Sus scrofa CAPN1 – Calpain-1 catalytic subunit

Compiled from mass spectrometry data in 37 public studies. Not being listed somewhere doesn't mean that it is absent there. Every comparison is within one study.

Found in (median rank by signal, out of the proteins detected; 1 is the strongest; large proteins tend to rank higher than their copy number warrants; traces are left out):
pituitary gland: no. 320 of 6400 (1 study)
peripheral blood mononuclear cells: no. 260 of 2800 (1 study)
lung lower lobe: no. 350 of 3200 (1 study)
bladder urothelium: no. 140 of 490 (1 study)
lung upper lobe: no. 360 of 2900 (1 study)
stomach pylorus: no. 360 of 3000 (1 study)
pancreatic ductal organoids: no. 620 of 8300 (1 study)
lung: no. 440 of 4200 (2 studies, 390 to 500)
stomach fundus: no. 340 of 2400 (1 study)
lung: no. 490 of 4600 (1 study)
ileum: no. 430 of 3300 (1 study)
granulosa cells: no. 480 of 3700 (2 studies, 430 to 540)
fermented sausage (Sus scrofa with Lactococcus lactis): no. 350 of 1900 (1 study)
anterior pituitary cells: no. 640 of 6400 (1 study)
small intestine submucosa: no. 310 of 1300 (1 study)
duodenum: no. 510 of 3500 (1 study)
right atrium: no. 630 of 5200 (1 study)
right ventricle: no. 620 of 5000 (1 study)
left atrium: no. 640 of 5200 (1 study)
airway leukocytes: no. 450 of 2400 (1 study)
blood plasma: no. 290 of 1000 (1 study)
longissimus dorsi muscle: no. 670 of 5100 (1 study)
pancreas: no. 760 of 6500 (2 studies, 650 to 870)
caudate nucleus: no. 680 of 5100 (1 study)
vocal fold: no. 390 of 1600 (1 study)
jejunum: no. 360 of 1300 (1 study)
left ventricle: no. 710 of 5000 (1 study)
artery: no. 470 of 2100 (1 study)
distal colon: no. 590 of 3200 (1 study)
cecum: no. 660 of 3500 (1 study)
jejunum (Sus scrofa domesticus with Porcine epidemic diarrhea virus): no. 400 of 1300 (1 study)
biceps femoris muscle: no. 340 of 910 (1 study)
skeletal muscle (thigh): no. 490 of 1700 (1 study)
triceps brachii muscle: no. 370 of 950 (1 study)
skeletal muscle (upper arm): no. 490 of 1600 (1 study)
adenohypophysis: no. 650 of 2600 (1 study)
endometrium: no. 920 of 5100 (1 study)
jejunum: no. 810 of 3500 (1 study)
proximal colon: no. 820 of 3500 (1 study)
breast: no. 680 of 2200 (1 study)
heart: no. 560 of 1400 (1 study)
cerebral cortex: no. 1100 of 4600 (1 study)
skeletal muscle: no. 750 of 2100 (3 studies, 460 to 770)
kidney: no. 960 of 3300 (1 study)
liver: no. 1300 of 5600 (1 study)
heart: no. 860 of 2000 (2 studies, 820 to 890)
muscle satellite cells: no. 1100 of 2700 (1 study)
heart left ventricle: no. 1100 of 2400 (2 studies, 820 to 1300)
IPEC-J2 cells (Sus scrofa with Salmonella enterica): no. 1100 of 2100 (1 study)
IPEC-J2 cells: no. 1300 of 2000 (1 study)

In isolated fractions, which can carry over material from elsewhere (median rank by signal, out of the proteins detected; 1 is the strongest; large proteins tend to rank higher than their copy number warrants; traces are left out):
seminal plasma, extracellular vesicles: no. 470 of 1700 (1 study)
artery, decellularized extracellular matrix: no. 630 of 2400 (1 study)

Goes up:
6 months vs 0 months old, large-body Lijiang pigs — longissimus dorsi muscle of large-body Lijiang pigs — 1.7-fold (n=3)
6 months vs 0 months old, small-body Lijiang pigs — longissimus dorsi muscle of small-body Lijiang pigs — 2-fold (n=3)
DMD exon 52 deletion vs wild type, 4 months old — skeletal muscle of domestic pigs — 2.5-fold (n=4)
DMD exon 52 deletion vs wild type, older than 6 months — skeletal muscle of domestic pigs — 3.7-fold (n=2)

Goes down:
abdominal sepsis with early APRV vs sham laparotomy — blood plasma of female Yorkshire pigs depleted of abundant proteins, 36 h into the experiment — 1.6-fold (n=4)